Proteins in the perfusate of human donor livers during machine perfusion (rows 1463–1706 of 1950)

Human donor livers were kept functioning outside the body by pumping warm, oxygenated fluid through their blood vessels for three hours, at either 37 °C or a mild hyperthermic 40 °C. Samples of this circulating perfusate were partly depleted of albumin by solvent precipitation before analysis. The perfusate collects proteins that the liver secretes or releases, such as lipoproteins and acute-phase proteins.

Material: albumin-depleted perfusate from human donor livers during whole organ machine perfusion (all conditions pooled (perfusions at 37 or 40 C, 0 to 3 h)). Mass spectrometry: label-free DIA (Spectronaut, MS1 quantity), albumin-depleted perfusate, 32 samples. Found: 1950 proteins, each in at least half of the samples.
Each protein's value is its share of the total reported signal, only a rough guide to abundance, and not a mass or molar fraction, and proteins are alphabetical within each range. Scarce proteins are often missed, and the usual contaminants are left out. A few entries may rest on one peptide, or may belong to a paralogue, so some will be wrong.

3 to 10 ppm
- ABI1 (Abl interactor 1)
- ACADSB (Short/branched chain specific acyl-CoA dehydrogenase, mitochondrial)
- ACBD3 (Golgi resident protein GCP60)
- ACBD5 (Acyl-CoA-binding domain-containing protein 5)
- ACOT2/ACOT1 (Acyl-coenzyme A thioesterase 2, mitochondrial)
- ACP1 (Low molecular weight phosphotyrosine protein phosphatase)
- ACY3 (N-acyl-aromatic-L-amino acid amidohydrolase (carboxylate-forming))
- ADAMTS1 (A disintegrin and metalloproteinase with thrombospondin motifs 1)
- ADAMTS13 (A disintegrin and metalloproteinase with thrombospondin motifs 13)
- ADAMTSL3 (ADAMTS-like protein 3)
- ADRM1 (Proteasomal ubiquitin receptor ADRM1)
- AGO3 (Protein argonaute-3)
- AK2 (Adenylate kinase 2, mitochondrial)
- ALDH4A1 (Delta-1-pyrroline-5-carboxylate dehydrogenase, mitochondrial)
- AMDHD1 (Probable imidazolonepropionase)
- AP3D1 (AP-3 complex subunit delta-1)
- APOA4 (Apolipoprotein A-IV)
- APOL2 (Apolipoprotein L2)
- ARFGAP3 (ADP-ribosylation factor GTPase-activating protein 3)
- ARHGAP1 (Rho GTPase-activating protein 1)
- ARIH1 (E3 ubiquitin-protein ligase ARIH1)
- ARPC3 (Actin-related protein 2/3 complex subunit 3)
- ARRB1 (Beta-arrestin-1)
- ASB9 (Ankyrin repeat and SOCS box protein 9)
- ATP6V1E1 (V-type proton ATPase subunit E 1)
- BABAM1 (BRISC and BRCA1-A complex member 1)
- BABAM2 (BRISC and BRCA1-A complex member 2)
- BAG6 (Large proline-rich protein BAG6)
- BCAM (Basal cell adhesion molecule)
- CAPN11 (Calpain-11)
- CAPN7 (Calpain-7)
- CASP6 (Caspase-6)
- CAVIN1 (Caveolae-associated protein 1)
- CCAR1 (Cell division cycle and apoptosis regulator protein 1)
- CCAR2 (Cell cycle and apoptosis regulator protein 2)
- CD93 (Complement component C1q receptor)
- CHL1 (Neural cell adhesion molecule L1-like protein)
- CLIP1 (CAP-Gly domain-containing linker protein 1)
- CLUH (Clustered mitochondria protein homolog)
- COL12A1 (Collagen alpha-1(XII) chain)
- COPE (Coatomer subunit epsilon)
- CPD (Carboxypeptidase D)
- CPNE1 (Copine-1)
- CPOX (Oxygen-dependent coproporphyrinogen-III oxidase, mitochondrial)
- CPPED1 (Serine/threonine-protein phosphatase CPPED1)
- CRAT (Carnitine O-acetyltransferase)
- CRLF3 (Cytokine receptor-like factor 3)
- CTNND1 (Catenin delta-1)
- CTPS1 (CTP synthase 1)
- CTPS2 (CTP synthase 2)
- CUL4B (Cullin-4B)
- CUTA (Protein CutA)
- CYFIP1 (Cytoplasmic FMR1-interacting protein 1)
- CYP2A6 (Cytochrome P450 2A6)
- CZIB (CXXC motif containing zinc binding protein)
- DBNL (Drebrin-like protein)
- DBR1 (Lariat debranching enzyme)
- DCTD (Deoxycytidylate deaminase)
- DDX42 (ATP-dependent RNA helicase DDX42)
- DDX6 (Probable ATP-dependent RNA helicase DDX6)
- DEK (Protein DEK)
- DHRS1 (Dehydrogenase/reductase SDR family member 1)
- DMGDH (Dimethylglycine dehydrogenase, mitochondrial)
- DNAH1 (Dynein axonemal heavy chain 1)
- DNAJB1 (DnaJ homolog subfamily B member 1)
- DNM2 (Dynamin-2)
- DNPH1 (5-hydroxymethyl-dUMP N-hydrolase)
- DYNC1LI1 (Cytoplasmic dynein 1 light intermediate chain 1)
- ECPAS (Proteasome adapter and scaffold protein ECM29)
- EGLN1 (Egl nine homolog 1)
- EHD1/EHD3 (EH domain-containing protein 1)
- EHD2 (EH domain-containing protein 2)
- EIF2S2 (Eukaryotic translation initiation factor 2 subunit 2)
- EIF3F (Eukaryotic translation initiation factor 3 subunit F)
- EIF3L (Eukaryotic translation initiation factor 3 subunit L)
- ELOC (Elongin-C)
- EPB41 (Protein 4.1)
- EPHB4 (Ephrin type-B receptor 4)
- EPN1 (Epsin-1)
- EPS15 (Epidermal growth factor receptor substrate 15)
- ESYT1 (Extended synaptotagmin-1)
- ETFB (Electron transfer flavoprotein subunit beta)
- EXT2 (Exostosin-2)
- FBL (rRNA 2'-O-methyltransferase fibrillarin)
- FBLN2 (Fibulin-2)
- FCSK (L-fucose kinase)
- FERMT3 (Fermitin family homolog 3)
- FLII (Protein flightless-1 homolog)
- FMO3 (Flavin-containing monooxygenase 3)
- FMO5 (Flavin-containing monooxygenase 5)
- FSTL3 (Follistatin-related protein 3)
- GAPVD1 (GTPase-activating protein and VPS9 domain-containing protein 1)
- GBP1 (Guanylate-binding protein 1)
- GCH1 (GTP cyclohydrolase 1)
- GCLM (Glutamate--cysteine ligase regulatory subunit)
- GGACT (Gamma-glutamylaminecyclotransferase)
- GNAI2 (Guanine nucleotide-binding protein G(i) subunit alpha-2)
- GNL1 (Guanine nucleotide-binding protein-like 1)
- GNPTG (N-acetylglucosamine-1-phosphotransferase subunit gamma)
- GSK3A (Glycogen synthase kinase-3 alpha)
- GSK3B (Glycogen synthase kinase-3 beta)
- GSTK1 (Glutathione S-transferase kappa 1)
- GSTO2 (Glutathione S-transferase omega-2)
- GSTP1 (Glutathione S-transferase P)
- GSTT1 (Glutathione S-transferase theta-1)
- GUSB (Beta-glucuronidase)
- H3C15 (Histone H3.2)
- HCFC1 (Host cell factor 1)
- HIBADH (3-hydroxyisobutyrate dehydrogenase, mitochondrial)
- HLA-B (HLA class I histocompatibility antigen, B alpha chain)
- HLA-C (HLA class I histocompatibility antigen, C alpha chain)
- HMGB3 (High mobility group protein B3)
- HNRNPH2 (Heterogeneous nuclear ribonucleoprotein H2)
- IDE (Insulin-degrading enzyme)
- IGKV6D-21/IGKV6D-41 (Immunoglobulin kappa variable 6D-21)
- IGLV2-18 (Immunoglobulin lambda variable 2-18)
- IGLV4-69 (Immunoglobulin lambda variable 4-69)
- ITGB3 (Integrin beta-3)
- JUP (Junction plakoglobin)
- KCNH5 (Voltage-gated delayed rectifier potassium channel KCNH5)
- LCP1 (Plastin-2)
- LDLR (Low-density lipoprotein receptor)
- LILRB5 (Leukocyte immunoglobulin-like receptor subfamily B member 5)
- LIMA1 (LIM domain and actin-binding protein 1)
- LSM6 (U6 snRNA-associated Sm-like protein LSm6)
- LSM8 (U6 snRNA-associated Sm-like protein LSm8)
- LSS (Lanosterol synthase)
- LTBP1 (Latent-transforming growth factor beta-binding protein 1)
- MACROH2A2 (Core histone macro-H2A.2)
- MAG (Myelin-associated glycoprotein)
- MECP2 (Methyl-CpG-binding protein 2)
- MEMO1 (Protein MEMO1)
- MERTK (Tyrosine-protein kinase Mer)
- METAP2 (Methionine aminopeptidase 2)
- MIA2 (Melanoma inhibitory activity protein 2)
- MMP1 (Interstitial collagenase)
- MOV10 (Helicase MOV-10)
- MRC2 (C-type mannose receptor 2)
- MT2A (Metallothionein-2)
- MTR (Methionine synthase)
- NADK (NAD kinase)
- NAE1 (NEDD8-activating enzyme E1 regulatory subunit)
- NAPA (Alpha-soluble NSF attachment protein)
- NASP (Nuclear autoantigenic sperm protein)
- NECTIN3 (Nectin-3)
- NFIB/NFIA (Nuclear factor 1 B-type)
- NHLRC2 (NHL repeat-containing protein 2)
- NIF3L1 (NIF3-like protein 1)
- NKX2-8/NKX2-2 (Homeobox protein Nkx-2.8)
- NMT1 (Glycylpeptide N-tetradecanoyltransferase 1)
- NSF (Vesicle-fusing ATPase)
- NTMT1 (N-terminal Xaa-Pro-Lys N-methyltransferase 1)
- NUBP2 (Cytosolic Fe-S cluster assembly factor NUBP2)
- OGA (Protein O-GlcNAcase)
- OSBPL3 (Oxysterol-binding protein-related protein 3)
- PAPOLA/PAPOLB (Poly(A) polymerase alpha)
- PBDC1 (Protein PBDC1)
- PCMT1 (Protein-L-isoaspartate(D-aspartate) O-methyltransferase)
- PCYT1A (Choline-phosphate cytidylyltransferase A)
- PDLIM2 (PDZ and LIM domain protein 2)
- PGLS (6-phosphogluconolactonase)
- PHYHD1 (Phytanoyl-CoA dioxygenase domain-containing protein 1)
- PID1 (PTB-containing, cubilin and LRP1-interacting protein)
- PIGU (GPI-anchor transamidase component PIGU)
- PLCG1 (1-phosphatidylinositol 4,5-bisphosphate phosphodiesterase gamma-1)
- PLD3 (5'-3' exonuclease PLD3)
- PLEKHA6 (Pleckstrin homology domain-containing family A member 6)
- PLIN2 (Perilipin-2)
- PMVK (Phosphomevalonate kinase)
- POSTN (Periostin)
- PPAT (Amidophosphoribosyltransferase)
- PPID (Peptidyl-prolyl cis-trans isomerase D)
- PPL (Periplakin)
- PPP1R11 (E3 ubiquitin-protein ligase PPP1R11)
- PPP2R2A (Serine/threonine-protein phosphatase 2A 55 kDa regulatory subunit B alpha isoform)
- PPP2R5D (Serine/threonine-protein phosphatase 2A 56 kDa regulatory subunit delta isoform)
- PPP5C (Serine/threonine-protein phosphatase 5)
- PPP6C (Serine/threonine-protein phosphatase 6 catalytic subunit)
- PRMT1 (Protein arginine N-methyltransferase 1)
- PRMT5 (Protein arginine N-methyltransferase 5)
- PRPF19 (Pre-mRNA-processing factor 19)
- PRPSAP2 (Phosphoribosyl pyrophosphate synthase-associated protein 2)
- PSMD13 (26S proteasome non-ATPase regulatory subunit 13)
- PSMD4 (26S proteasome non-ATPase regulatory subunit 4)
- PSMD5 (26S proteasome non-ATPase regulatory subunit 5)
- PTPN23 (Tyrosine-protein phosphatase non-receptor type 23)
- PTPN6 (Tyrosine-protein phosphatase non-receptor type 6)
- PTPRD (Receptor-type tyrosine-protein phosphatase delta)
- PTX3 (Pentraxin-related protein PTX3)
- PYCR3 (Pyrroline-5-carboxylate reductase 3)
- RAB11A/RAB11B (Ras-related protein Rab-11A)
- RAB21 (Ras-related protein Rab-21)
- RALA/RALB (Ras-related protein Ral-A)
- RAP1GDS1 (Rap1 GTPase-GDP dissociation stimulator 1)
- RARS1 (Arginine--tRNA ligase, cytoplasmic)
- RBBP9 (Serine hydrolase RBBP9)
- RBM14 (RNA-binding protein 14)
- RECQL (ATP-dependent DNA helicase Q1)
- RELA (Transcription factor p65)
- RPL18A (Large ribosomal subunit protein eL20)
- RPRD1B (Regulation of nuclear pre-mRNA domain-containing protein 1B)
- RPS23 (Small ribosomal subunit protein uS12)
- RPS9 (Small ribosomal subunit protein uS4)
- RTCA (RNA 3'-terminal phosphate cyclase)
- SCFD1 (Sec1 family domain-containing protein 1)
- SECTM1 (Secreted and transmembrane protein 1)
- SEPSECS (O-phosphoseryl-tRNA(Sec) selenium transferase)
- SF3A2 (Splicing factor 3A subunit 2)
- SF3B3 (Splicing factor 3B subunit 3)
- SIL1 (Nucleotide exchange factor SIL1)
- SLC2A3/SLC2A14 (Solute carrier family 2, facilitated glucose transporter member 3)
- SLPI (Antileukoproteinase)
- SMS (Spermine synthase)
- SNTB1 (Beta-1-syntrophin)
- SQSTM1 (Sequestosome-1)
- SRM (Spermidine synthase)
- SRP14 (Signal recognition particle 14 kDa protein)
- SRP54 (Signal recognition particle subunit SRP54)
- ST3GAL6 (Type 2 lactosamine alpha-2,3-sialyltransferase)
- STAB1 (Stabilin-1)
- SULF2 (Extracellular sulfatase Sulf-2)
- TBC1D15 (TBC1 domain family member 15)
- TBC1D24 (TBC1 domain family member 24)
- TGFB1I1 (Transforming growth factor beta-1-induced transcript 1 protein)
- TRIM25 (E3 ubiquitin/ISG15 ligase TRIM25)
- TRIM28 (Transcription intermediary factor 1-beta)
- TUT4 (Terminal uridylyltransferase 4)
- UBA3 (NEDD8-activating enzyme E1 catalytic subunit)
- UBE2H (Ubiquitin-conjugating enzyme E2 H)
- UBQLN2 (Ubiquilin-2)
- UBR4 (E3 ubiquitin-protein ligase UBR4)
- UCHL5 (Ubiquitin carboxyl-terminal hydrolase isozyme L5)
- USP7 (Ubiquitin carboxyl-terminal hydrolase 7)
- USP9X (Ubiquitin carboxyl-terminal hydrolase 9X)
- VAC14 (Protein VAC14 homolog)
- VCAN (Versican core protein)
- WDR44 (WD repeat-containing protein 44)
- XPO1 (Exportin-1)
- YARS1 (Tyrosine--tRNA ligase, cytoplasmic)
- YES1/SRC (Tyrosine-protein kinase Yes)
- YWHAE (14-3-3 protein epsilon)
- YWHAZ (14-3-3 protein zeta/delta)
- ZFPL1 (Zinc finger protein-like 1)
- ZNF207 (BUB3-interacting and GLEBS motif-containing protein ZNF207)